Title: Tetratricopeptide repeat protein 39A (TTC39A) in Homo sapiens

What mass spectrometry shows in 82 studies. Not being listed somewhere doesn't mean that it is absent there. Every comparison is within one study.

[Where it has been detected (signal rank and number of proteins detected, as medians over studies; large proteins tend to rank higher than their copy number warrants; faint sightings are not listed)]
• SK-BR-3 cells  no. 1200 of 5600 (1 study)
• H441 cells  no. 1600 of 7600 (1 study)
• T47D cells  no. 2100 of 5700 (4 studies, 1300 to 2800)
• sperm  no. 2100 of 5000 (4 studies, 1500 to 2600)
• colon mucosa  no. 2100 of 4900 (1 study)
• MCF7 and T47D cells  no. 2900 of 7400 (1 study)
• mammary epithelial and breast cancer cell lines  no. 2200 of 4300 (1 study)
• mammary xenograft tumor (Homo sapiens with Mus musculus)  no. 3000 of 8100 (1 study)
• MCF-7 cells  no. 2800 of 7000 (14 studies, middle half 1800 to 4200)
• NCI-H660 cells  no. 3400 of 9500 (1 study)
• colorectal cancer organoids  no. 2500 of 4600 (2 studies, 1100 to 4000)
• BT-474 cells  no. 3000 of 6100 (3 studies, 1600 to 5400)
• colon goblet cells  no. 3200 of 6800 (1 study)
• myocardium  no. 3100 of 6000 (1 study)
• iPSC-derived cardiomyocytes  no. 3200 of 6500 (1 study)
• skin  no. 2400 of 3400 (1 study)
• pancreas  no. 3300 of 6200 (1 study)
• colon  no. 3100 of 5600 (2 studies, 1500 to 4800)
• MDA-MB-468 cells  no. 3400 of 6700 (3 studies, 3300 to 5800)
• GP2d cells  no. 3500 of 6700 (1 study)
• patient-derived tumoroids  no. 3700 of 6600 (1 study)
• breast tumor  no. 3800 of 6700 (1 study)
• transplanted colon organoids  no. 4000 of 6700 (1 study)
• left ventricle  no. 4000 of 6700 (2 studies, 3400 to 4500)
• MCF10A cells  no. 3700 of 5600 (1 study)
• LNCaP AI cells  no. 4100 of 6700 (1 study)
• colorectal tumor  no. 4600 of 8000 (2 studies, 3600 to 5500)
• pancreatic neuroendocrine neoplasm  no. 4400 of 7000 (1 study)
• kidney  no. 4200 of 6400 (1 study)
• VCaP cells  no. 4400 of 7100 (1 study)
• HCT116 cells  no. 5000 of 8700 (2 studies, 4500 to 5500)
• skin organoid epidermis  no. 4500 of 7100 (1 study)
• 22Rv1 cells  no. 4700 of 7300 (1 study)
• organotypic epidermis  no. 4600 of 6700 (1 study)
• HEK293T cells  no. 5200 of 7900 (2 studies, 5000 to 5500)
• SW1463 cells  no. 5600 of 8600 (1 study)
• SH-SY5Y cells  no. 5900 of 9400 (1 study)
• SNU-C5 cells  no. 5500 of 8000 (1 study)
• HEK293 cells  no. 5900 of 8900 (6 studies, 4500 to 6300)
• SNU-C5 cells (Homo sapiens with Escherichia coli)  no. 6000 of 9100 (1 study)
• SK-MEL-28 cells  no. 6700 of 11000 (1 study)
• kidney tubular epithelial cells  no. 6300 of 9200 (1 study)
• 1321N1 cells  no. 7200 of 11000 (1 study)
• Huh7 cells  no. 7300 of 11000 (1 study)

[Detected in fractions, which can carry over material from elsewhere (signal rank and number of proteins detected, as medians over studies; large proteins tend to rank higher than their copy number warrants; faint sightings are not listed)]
• HEK293F cells, cytoplasm  no. 1200 of 5700 (1 study)

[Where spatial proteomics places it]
• cytosol  NCI-H727 cells, HEK293 cells

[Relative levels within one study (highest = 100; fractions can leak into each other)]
• breast cancer cell lines 100, large intestine cancer cell lines 43, urinary tract cancer cells 18, upper aerodigestive tract cancer cell lines 13
• SK-BR-3 cells 100, MCF7 cells 45, HCC70 cells 45, LCC2 cells 42, down to BT-549 cells 16
• HCC1419 cells 100, T47D cells 39, MCF7 cells 35, BT-20 cells 15, down to SUM149PT cells 11
• HCC1599 cells 100, SUM185PE cells 99, HCC2157 cells 89, MDA-MB-468 cells 74, down to BT-549 cells 35
• MCF7 cells 100, A431 cells 4

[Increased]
• human 22Rv1 prostate cancer cells vs human RWPE-1 benign prostate epithelial cells; 22Rv1 prostate cancer cells vs benign RWPE-1 cells, both in MEM: quantified only in 22Rv1 (n=3)
• human A431 epidermoid carcinoma cells; gefitinib (48 h) vs untreated, both with control siRNA: 1.3× (n=3)
• human A549 lung adenocarcinoma cells; bleomycin (60 ug/mL, 72 h) vs DMSO control: 1.7× (n=5)
• microdissected parenchymal regions of pancreas from pancreatic ductal adenocarcinoma patients; neoplastic parenchyma vs histologically healthy acinar parenchyma: 5× (n=9)
• human HEK293 cells; COX6B1 knockout vs wild type: 2.3× (n=3)
• human HEK293 cells; ATP5F1B knockout vs wild type: 2× (n=3)
• human HEK293T cells; chronic heat stress 39 °C for 4 days vs 37 °C, Hsp90α knockout: 1.7× (n=3)
• human HEK293T cells; chronic heat stress 39 °C for 4 days vs 37 °C, Hsp90β knockout: 3.6× (n=3)
• H9 human embryonic stem cells differentiating into induced neurons by NGN2 induction; day 1 vs day 0 of neuronal differentiation: 3.2× (n=2)
• H9 human embryonic stem cells differentiating into induced neurons by NGN2 induction; day 2 vs day 0 of neuronal differentiation: 3.2× (n=2)
• H9 human embryonic stem cells differentiating into induced neurons by NGN2 induction; day 4 vs day 0 of neuronal differentiation: 2.1× (n=2)
• H9 human embryonic stem cells differentiating into induced neurons by NGN2 induction; day 8 vs day 0 of neuronal differentiation: 1.4× (n=2)
• human iPSC-derived cells carrying doxycycline-inducible NGN2, cultured feeder-free; day 7 of neuronal induction vs undifferentiated iPSCs: quantified only in Day 7 neurons (n=3)
• human LNCaP cells grown in charcoal-stripped serum medium; 10 nM R1881 vs ethanol vehicle: 4.7× (n=3)
• human PANC-1 pancreatic cancer cells; RMC-7977 (168 h) vs DMSO: quantified only in RASi 168 h (n=3)
• human pancreatic ductal adenocarcinoma cells; sotorasib plus JWJ-01-306 vs sotorasib alone (3 days): 1.7× (n=3)
• human pancreatic ductal adenocarcinoma cells; JWJ-01-306 (5 days) vs DMSO: 2.8× (n=3)
• human pancreatic ductal adenocarcinoma cells; sotorasib plus JWJ-01-306 vs sotorasib alone (5 days): 1.6× (n=3)
• human WaGa Merkel cell carcinoma cells; TA shRNA knockdown vs wild type (10 days): 1.8× (n=3)

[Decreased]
• human iPSC-derived (KOLF2.1J) neurons differentiated for 21 days; HSV-1 (MOI 0.1, 5 days) vs mock infection: 2.9× (n=3)
• early-stage non-small cell lung cancer tumours; squamous cell carcinoma vs adenocarcinoma: 1.9× (n=32)
• early-stage non-small cell lung cancer tumours; large cell carcinoma vs adenocarcinoma: 1.4× (n=22)
• early-stage non-small cell lung cancer tumours; large cell neuroendocrine carcinoma vs adenocarcinoma: 1.6× (n=10)
• human MCF7 breast cancer cells; long-term estrogen-deprived (LTED) vs parental, both serum-starved and unstimulated: 4.9× (n=3)
• human MCF7 breast cancer cells; tamoxifen-resistant (TAMR) vs parental, both serum-starved and unstimulated: 6.7× (n=3)
• human MCF7 breast cancer cells; long-term estrogen-deprived (LTED) cells in their own estrogen-free medium vs parental cells in normal medium: 4.5× (n=3)
• human MCF7 breast cancer cells; tamoxifen-resistant (TAMR) cells with 4-hydroxytamoxifen vs parental cells in normal medium: 5× (n=3)
• human MCF7 breast cancer cells; long-term estrogen deprivation vs parental regular medium: 4.6× (n=3)

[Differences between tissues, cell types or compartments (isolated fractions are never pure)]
• Homo sapiens HEK293F cells; nuclear fraction vs cytoplasmic fraction: quantified only in cytoplasm input (n=4)